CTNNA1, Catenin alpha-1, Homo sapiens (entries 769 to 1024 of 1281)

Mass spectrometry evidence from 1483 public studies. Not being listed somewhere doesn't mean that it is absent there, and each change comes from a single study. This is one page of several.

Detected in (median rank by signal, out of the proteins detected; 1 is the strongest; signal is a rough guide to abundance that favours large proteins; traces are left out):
• iPSC-derived macrophages; #2600 of 5300 (3 studies, 1900 to 2900)
• bone marrow plasma cells; #2400 of 4400 (2 studies, 1800 to 3000)
• EOL-1 cells; #2800 of 5900 (1 study)
• RPMI-8226 cells; #2900 of 6200 (2 studies, 1200 to 4500)
• B cells; #2600 of 4900 (2 studies, 1700 to 3400)
• KMS-34 cells; #2500 of 4700 (1 study)
• THP-1 cells (Homo sapiens with Semliki Forest virus); #2700 of 4900 (1 study)
• hippocampus; #2600 of 4800 (3 studies, 2300 to 3300)
• U937 cells; #2900 of 5800 (5 studies, 1800 to 3700)
• THP-1 macrophages; #2800 of 5200 (8 studies, middle half 1800 to 3100)
• neurons; #3200 of 5800 (1 study)
• lymphoma cell lines; #4000 of 9100 (1 study)
• MDA-MB-468 cells; #3400 of 6700 (3 studies, 1100 to 4400)
• macrophages; #2700 of 3900 (1 study)
• NB4 cells; #3300 of 6000 (1 study)
• CA1 region of hippocampus; #3300 of 5300 (1 study)
• T cells; #3000 of 4400 (1 study)
• U1 cells (Homo sapiens with Human immunodeficiency virus 1); #3600 of 6400 (1 study)
• PL-21 cells; #3500 of 5700 (1 study)
• OV231 cells; #4000 of 7200 (1 study)
• AML cells; #3800 of 6000 (3 studies, 2600 to 4100)
• MM6 cells; #4000 of 5900 (1 study)
• mobilized peripheral blood CD34+ cells; #4800 of 8300 (1 study)
• HMy2.C1R cells; #4700 of 7700 (1 study)
• MOLT-4 cells; #4200 of 6100 (1 study)
• Mono-Mac-6 cells; #4200 of 6000 (1 study)
• leukemic stem/progenitor cells; #5200 of 7800 (1 study)

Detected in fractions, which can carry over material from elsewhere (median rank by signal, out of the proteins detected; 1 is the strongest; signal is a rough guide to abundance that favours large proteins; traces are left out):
• Ewing sarcoma xenograft tumors, plasma membrane (Homo sapiens with Mus musculus); #13 of 1800 (1 study)
• NB-EBC1 cells, plasma membrane; #25 of 5000 (1 study)
• SH-SY5Y cells, plasma membrane; #31 of 4600 (1 study)
• A549 cells, early endosomes (Homo sapiens with Influenza A virus); #42 of 7400 (1 study)
• ARPE-19 cells, early endosomes; #27 of 2600 (1 study)
• iPSC-derived astrocytes, extracellular vesicles; #36 of 3600 (1 study)
• pancreatic cancer cell lines, nucleus; #37 of 2800 (1 study)
• T47D cells, mitochondria; #37 of 2100 (1 study)
• iPSC-derived astrocytes, extracellular vesicles (Homo sapiens with JC polyomavirus); #52 of 3600 (1 study)
• retinal pigment epithelium, mitochondria-enriched fraction; #57 of 4100 (1 study)
• MRC-5 cells, membranes; #49 of 2800 (1 study)
• HepG2 cells, mitochondria; #38 of 1700 (1 study)
• RL95-2 cells, extracellular vesicles; #36 of 1400 (1 study)
• NLF cells, plasma membrane; #63 of 4300 (1 study)
• A549 cells, late endosomes (Homo sapiens with Influenza A virus); #86 of 7200 (1 study)
• kidney organoids, cell surface; #19 of 350 (1 study)
• glioblastoma cells, mitochondria-associated membranes; #100 of 7500 (1 study)
• PANC-1 cells, extracellular vesicles; #60 of 2500 (1 study)
• Caco-2 cells, membranes; #63 of 2600 (1 study)
• NBL-S cells, plasma membrane; #93 of 4800 (1 study)
• SH-SY5Y cells, mitochondria; #83 of 3000 (1 study)
• BxPC-3 cells, extracellular vesicles (Homo sapiens with Rattus norvegicus); #48 of 960 (1 study)
• metastatic melanoma tissue, extracellular vesicles; #120 of 6000 (1 study)
• LAPC-4 cells, extracellular vesicles; #120 of 5600 (1 study)
• HCT116 cells, membranes; #90 of 3100 (2 studies, 21 to 160)
• NCI-H358 cells in decellularized lung scaffold, extracellular matrix extract (Homo sapiens with Rattus norvegicus); #90 of 3000 (1 study)
• ARPE-19 cells, late endosomes; #85 of 2400 (1 study)
• MCF7 cells, membrane and organelle fraction; #76 of 1800 (1 study)
• trophectoderm stem cells, extracellular vesicles; #86 of 2300 (1 study)
• MCF-12F cells, mitochondria; #86 of 2100 (1 study)
• H1299 cells, extracellular vesicles; #49 of 640 (1 study)
• cerebral cortex, microvessels; #160 of 6100 (1 study)
• NCI-H358 tumoroids, extracellular matrix extract; #100 of 2500 (1 study)
• IMR-5 cells, plasma membrane; #140 of 4500 (1 study)
• fibroblasts, organelles (Homo sapiens with Murine respirovirus); #170 of 6700 (1 study)
• pancreatic cancer cell lines, cell surface; #130 of 3600 (1 study)
• SK-N-AS cells, plasma membrane; #140 of 4400 (1 study)
• Huh7 cells, cytoplasm; #170 of 5700 (1 study)
• glioma cells, extracellular vesicles; #71 of 980 (1 study)
• fibroblasts, organelles; #190 of 6700 (1 study)
• Expi293F cells, extracellular vesicles; #130 of 2900 (1 study)
• Kelly cells, plasma membrane; #140 of 3400 (1 study)
• SK-N-BE(2)-C cells, plasma membrane; #180 of 4900 (1 study)
• BxPC-3 cells, extracellular vesicles; #65 of 650 (1 study)
• skin, amyloid fibril extract; #110 of 1900 (1 study)
• neuroblastoma xenograft, plasma membrane; #180 of 4300 (1 study)
• liver, mitochondria; #60 of 480 (1 study)
• HIPEC cells, extracellular vesicles; #130 of 2200 (1 study)
• hippocampus, RIPA buffer extract; #180 of 4200 (1 study)
• fibroblasts, mitochondria; #140 of 2300 (1 study)
• placental mesenchymal stromal cells, extracellular vesicles; #90 of 880 (1 study)
• HCT116 cells, mitochondria; #160 of 2700 (1 study)
• OVCAR-8 cells, cell surface; #110 of 1300 (1 study)
• PNT2 cells, membranes; #170 of 3000 (1 study)
• myoblasts, membranes; #170 of 3000 (1 study)
• endothelial cell-pericyte junctions, cell-cell junctions; #82 of 630 (1 study)
• HEK293 cells, mitochondria; #180 of 3100 (4 studies, 160 to 590)
• JEG-3 cells, extracellular vesicles; #140 of 1600 (1 study)
• liver, low-speed pellet; #200 of 3600 (1 study)
• WI-26 fibroblasts, culture medium; #160 of 2000 (1 study)
• skin, soluble ECM extract; #94 of 700 (1 study)
• 16HBE14o- cells, extracellular vesicles; #120 of 1200 (1 study)
• SK-OV-3 cells, extracellular vesicles; #130 of 1200 (1 study)
• JEG-3 cells, extracellular vesicles (Homo sapiens with Zika virus); #150 of 1600 (1 study)
• kidney tubulointerstitium, cellular fraction; #170 of 2000 (1 study)
• HUVEC, extracellular matrix deposit; #160 of 1700 (1 study)
• gastric mucus, mucus; #120 of 970 (1 study)
• HIPEC cells, extracellular vesicles (Homo sapiens with Human betaherpesvirus 5); #190 of 2300 (1 study)
• LNCaP cells, extracellular vesicles; #250 of 3800 (1 study)
• MCF-7 cells, extracellular vesicles; #180 of 2000 (4 studies, 120 to 660)
• N/TERT keratinocytes, cell surface; #210 of 2800 (1 study)
• HEK293T cells, lysosomes; #210 of 2700 (1 study)
• keratinocytes, integrin adhesion complexes; #160 of 1500 (1 study)
• liver, RIPA-insoluble fraction; #160 of 1600 (1 study)
• stomach, ultrafiltrate below 10 kDa; #170 of 1700 (1 study)
• Huh7 cells, culture medium; #160 of 1400 (1 study)
• placenta, extracellular matrix; #140 of 1100 (1 study)
• MDA-MB-231 cells, mitochondria; #200 of 2100 (1 study)
• fibroblasts, nucleus (Homo sapiens with Murine respirovirus); #360 of 6600 (1 study)
• RPE1 cells, chromatin; #300 of 4600 (1 study)
• ARPE-19 cells, extracellular vesicles; #200 of 1700 (1 study)
• glomerulus, cellular fraction; #220 of 2300 (1 study)
• MCF10A cells, extracellular vesicles; #150 of 1000 (3 studies, 58 to 210)
• fibroblasts, nucleus; #390 of 6600 (1 study)
• retina, RIPA buffer extract; #320 of 4600 (1 study)
• TOM-1 cells, cell surface; #230 of 2300 (1 study)
• HEK293T cells, extracellular vesicles; #230 of 2300 (4 studies, 34 to 260)
• kidney organoids, cellular fraction; #310 of 4100 (1 study)
• HFFF-TERT fibroblasts, cell surface; #210 of 1900 (2 studies, 160 to 260)
• PC-3 cells, extracellular vesicles; #290 of 3600 (1 study)
• U2OS cells, mitochondrial membranes; #300 of 3600 (1 study)
• iPSC-derived astrocytes, culture medium; #290 of 3100 (1 study)
• cardiac progenitor cells, extracellular vesicles; #160 of 960 (2 studies, 120 to 200)
• rhabdomyosarcoma cells, membranes; #350 of 4500 (1 study)
• aorta, heparin cation exchange peak; #230 of 1900 (1 study)
• RPE-1 cells, cell-derived extracellular matrix; #190 of 1200 (1 study)
• T-47D cells, extracellular vesicles; #140 of 690 (1 study)
• DOK cells, migrasomes; #260 of 2300 (1 study)
• pancreatic cancer cell lines, culture medium; #300 of 2900 (2 studies, 260 to 340)
• cancer-associated fibroblasts, culture medium; #380 of 4100 (1 study)
• MRC-5 cells, extracellular vesicles; #170 of 830 (1 study)
• brain microvascular endothelial cells, extracellular vesicles; #230 of 1500 (3 studies, 130 to 340)
• KM12L4a cells, culture medium; #320 of 2700 (1 study)
• umbilical vein endothelial cells, mitochondria; #330 of 2900 (1 study)
• pancreatic stellate cells, cell surface; #260 of 1800 (1 study)
• MDA-MB-231 cells, sheddome supernatant; #280 of 2100 (1 study)
• colorectal cancer cell lines, culture medium; #410 of 4100 (1 study)
• skin fibroblasts, extracellular vesicles; #140 of 520 (1 study)
• HCT116 cells, nucleus; #360 of 3100 (4 studies, 160 to 530)
• HT-1197 cells, amyloid fraction; #250 of 1500 (1 study)
• HaCaT cells, cell surface; #220 of 1100 (1 study)
• virions (Human betaherpesvirus 5 with Homo sapiens); #340 of 2800 (1 study)
• induced pluripotent stem cells, mitochondria-enriched membranes; #390 of 3300 (1 study)
• 786-O cells, extracellular vesicles; #180 of 690 (1 study)
• HUVEC, culture medium; #390 of 3100 (1 study)
• MDA-MB-231 cells, extracellular vesicles; #240 of 1200 (5 studies, 100 to 360)
• coronary artery endothelial cells, nucleus; #240 of 1200 (1 study)
• colorectal cancer organoids, culture medium; #440 of 3700 (1 study)
• kidney organoids, extracellular matrix; #440 of 3500 (1 study)
• 16HBE14o- cells, microvesicles (Homo sapiens with Mycobacteroides abscessus); #500 of 4500 (1 study)
• HaCaT cells, culture medium; #260 of 1200 (2 studies, 240 to 280)
• kidney tubulointerstitium, extracellular matrix-enriched fraction; #300 of 1500 (1 study)
• BEAS-2B cells, nucleus; #460 of 3600 (1 study)
• U2OS cells, mitochondria; #360 of 2100 (1 study)
• brain microvascular endothelial cells, extracellular vesicles (Homo sapiens with Escherichia coli); #270 of 1200 (1 study)
• lung cancer cell lines, culture medium; #510 of 4100 (1 study)
• aorta, anion exchange late peak; #320 of 1700 (1 study)
• 16HBE14o- cells, microvesicles; #500 of 3800 (1 study)
• aortic valve, extracellular vesicles; #240 of 900 (1 study)
• naive pluripotent stem cells, chromatin; #610 of 5600 (1 study)
• HCT116 cells, cytoplasm; #450 of 3000 (2 studies, 170 to 720)
• HCT116 cells, culture medium; #410 of 2500 (1 study)
• MCF7 cells, nucleus; #260 of 980 (1 study)
• NCCIT cells, membranes; #490 of 3400 (1 study)
• U2OS cells, nucleus; #470 of 3100 (1 study)
• aorta, whole extract; #380 of 2000 (1 study)
• U2OS cells, microtubule-enriched residue; #460 of 2800 (1 study)
• Huh7 cells, nucleus; #580 of 4200 (1 study)
• HEK293 cells, chromatin; #610 of 4500 (1 study)
• LS1034 cells, culture medium; #700 of 5700 (1 study)
• hippocampus, lysis buffer extract; #620 of 4300 (1 study)
• glioblastoma cells, culture medium; #460 of 2400 (1 study)
• liver, RIPA-soluble fraction; #450 of 2200 (1 study)
• myotubes, culture medium; #480 of 2500 (1 study)
• aorta, anion exchange early peak; #330 of 1200 (1 study)
• SUP-B15 cells, cell surface; #470 of 2300 (1 study)
• bronchial epithelial cells, mucus; #610 of 4000 (1 study)
• HEK293 cells, nucleoplasm; #570 of 3400 (1 study)
• HBEC34-KT cells, culture medium; #700 of 5000 (1 study)
• HEK293F cells, nucleus; #720 of 5100 (1 study)
• fetal cortex cerebroids, insoluble extracellular matrix fraction; #500 of 2500 (1 study)
• BEAS-2B cells, cytoplasm; #620 of 3800 (1 study)
• iPSC-derived motor neurons, synaptosomes; #580 of 3300 (1 study)
• retina, lysis buffer extract; #670 of 4400 (1 study)
• nasal epithelial cells, mucus; #640 of 4000 (1 study)
• H2228 cells, culture medium; #380 of 1300 (1 study)
• brain microvessels, microvessels; #430 of 1600 (1 study)
• HEK293F cells, microsomes; #630 of 3500 (1 study)
• vascular smooth muscle cells, extracellular vesicles; #510 of 2300 (2 studies, 120 to 900)
• liver, microsomes; #660 of 3800 (1 study)
• appendix, lysosome-enriched fraction; #500 of 2100 (1 study)
• HEK293 cells, soluble fraction; #710 of 4300 (1 study)
• pancreatic ductal adenocarcinoma cells, secretome; #610 of 3100 (1 study)
• RS4;11 cells, cell surface; #590 of 2600 (1 study)
• ascites, extracellular vesicles; #440 of 1500 (1 study)
• Caco-2 cells, culture medium; #510 of 2000 (1 study)
• SH-SY5Y cells, cell surface; #560 of 2300 (1 study)
• HEK293 cells, Sarkosyl-soluble fraction; #670 of 3300 (1 study)
• BxPC-3 cells, culture medium; #590 of 2600 (1 study)
• lung, soluble fraction; #560 of 2300 (1 study)
• SEM cells, cell surface; #580 of 2400 (1 study)
• fetal cortex cerebroids, cellular CHAPS-soluble fraction; #630 of 2700 (1 study)
• fetal cortex cerebroids, soluble ECM fraction; #660 of 2800 (1 study)
• lung, extracellular vesicles; #540 of 1800 (1 study)
• IMR-90 cells, soluble fraction; #1100 of 7100 (1 study)
• iPSC-derived cardiac fibroblast matrix, decellularized extracellular matrix; #980 of 5700 (1 study)
• Jurkat cells, extracellular vesicles; #850 of 4100 (2 studies, 780 to 920)
• HEK293 cells, exported nanoparticle-condensate complexes; #670 of 2500 (1 study)
• trophectoderm stem cells, nanovesicles; #610 of 2100 (1 study)
• HAP1 cells, mitochondria; #720 of 2700 (1 study)
• foreskin fibroblasts, cytoplasm; #1100 of 5900 (1 study)
• engineered vascular tissue, soluble extract; #1200 of 8100 (1 study)
• IMR-90 cells, insoluble fraction; #1200 of 7300 (1 study)
• MDA-MB-231 cells, nucleus; #1000 of 4600 (1 study)
• amniotic fluid, extracellular vesicles; #990 of 4100 (2 studies, 740 to 1200)
• fibroblasts, mitochondria-enriched membranes; #880 of 3100 (1 study)
• foreskin fibroblasts, nucleus; #1100 of 4500 (1 study)
• iPSC-derived cortical neurons, insoluble fraction; #930 of 3200 (1 study)
• virions (Zaire ebolavirus with Homo sapiens); #980 of 3300 (1 study)
• U2OS cells, mitochondria-enriched membranes; #1100 of 3900 (1 study)
• MDA-MB-231 cells, membranes; #1200 of 4300 (1 study)
• fibroblasts, cytosol (Homo sapiens with Murine respirovirus); #1400 of 5900 (1 study)
• fibroblasts, cytosol; #1500 of 6100 (1 study)
• HEK293F cells, cytoplasm; #1700 of 5700 (1 study)

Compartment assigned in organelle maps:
• plasma membrane; Flp-In 293 cells, MRC-5 cells, fibroblasts, HFFF2 cells, U2OS cells, HCC827 cells, NCI-H322 cells, HEK293 cells, SGBS preadipocytes, THP-1 cells, iNeurons, CFBE41o- cells, A549 cells

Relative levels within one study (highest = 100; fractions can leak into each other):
• upper aerodigestive tract cancer cell lines 100, prostate cancer cell lines 77, biliary tract cancer cell lines 60, pancreas cancer cell lines 58, down to haematopoietic and lymphoid cancer cell lines 10
• HBMEC/ciB cells plasma membrane 100, hCMEC/D3 cells plasma membrane 97, HBMEC/ciB cells crude membranes 52, hCMEC/D3 cells crude membranes 48
• fractions of HEK293 cells: plasma membrane 100, crude membranes 24, whole 6, cytosol 4
• HCC1954 cells 100, HCC1937 cells 83, HCC70 cells 82, MCF7 cells 62, down to HCC1187 cells 29
• T47D cells 100, HCC38 cells 92, BT-20 cells 90, HCC1419 cells 88, down to MDA-MB-157 cells 36
• HCC1937 cells 100, SUM185PE cells 88, BT-549 cells 66, HCC2157 cells 63, down to MDA-MB-468 cells 31
• induced pluripotent stem cells 100, neural progenitor cells 61, cortical neurons 35
• hepatocytes 100, hepatic stellate cells 52, liver sinusoidal endothelial cells 46, Kupffer cells 27
• HT-29 cells 100, induced pluripotent stem cells 60, RKO cells 23
• embryoid bodies 100, embryonic stem cells 56, foreskin fibroblasts 49
• TOM-1 cells cell surface 100, SUP-B15 cells cell surface 25, SEM cells cell surface 19, RS4;11 cells cell surface 12, down to BEL-1 cells cell surface 1
• epidermis 100, subcutis 22, dermis 21, stratum corneum 15
• UT-7 cells 100, SET-2 cells 74, OCI-AML5 cells 50, SKM-1 cells 44, down to KG-1 cells 1
• SK-MEL-1 cells 100, SH-4 cells 75, A375 cells 62, G-361 cells 62, down to SK-MEL-3 cells 42
• 697 cells 100, RCH-ACV cells 82, RPMI-8402 cells 71, COG-LL-402h cells 62, down to HPB-ALL cells 13
• ZR-75 cells extracellular vesicles 100, MCF7 cells extracellular vesicles 87, MDA-MB-453 cells extracellular vesicles 24, MDA-MB-231 cells extracellular vesicles 10
• SU.86.86 cells 100, KYSE-270 cells 63, COR-L24 cells 41, TT cells 37
• Caco-2 cells membranes 100, PNT2 cells membranes 45, SK-BR-3 cells membranes 3
• fractions of trophectoderm stem cells: extracellular vesicles 100, whole 11, nanovesicles 8
• CAL-33 cells 100, SK-N-AS cells 91, HEK293T cells 32, Jurkat cells 8
• stromal vascular fraction 100, white adipose tissue 92, adipocytes 44
• RPE1 cells 100, HCT116 cells 88, U2OS cells 62, HEK293T cells 43
• HuH-6 cells 100, SNU-387 cells 91, SNU-182 cells 83, PH5CH hepatocytes 70, down to HepG2 cells 25
• A431 cells 100, MCF7 cells 81, LPS141 cells 62, SK-MEL-147 cells 54, down to Jurkat cells 5
• Panc 10.05 cells 100, SW1990 cells 91, HPAC cells 86, AsPC-1 cells 46, down to PANC-1 cells 24
• A549 cells 100, LNCaP cells 90, GAMG cells 86, MCF7 cells 76, down to RKO cells 7
• Huh-6 cells 100, SNU-387 cells 91, SNU-182 cells 83, PH5CH cells 70, down to HepG2 cells 25
• NCI-H1975 cells culture medium 100, NCI-H1437 cells culture medium 82, NCI-H23 cells culture medium 26
• GIN31 cells 100, astrocytes 44, GIN8 cells 36, GIN28 cells 30
• NIH:OVCAR-3 cells 100, SK-OV-3 cells 98, KURAMOCHI cells 94, CaOV3 cells 70, down to A2780 cells 8
• T47D cells mitochondria 100, MCF-12F cells mitochondria 48, MDA-MB-231 cells mitochondria 21
• K562 cells 100, MOLM-16 cells 97, NOMO-1 cells 44
• BT-549 cells 100, MCF10A cells 94, MDA-MB-231 cells 39
• fractions of aorta: anion exchange early peak 100, anion exchange late peak 36, whole extract 29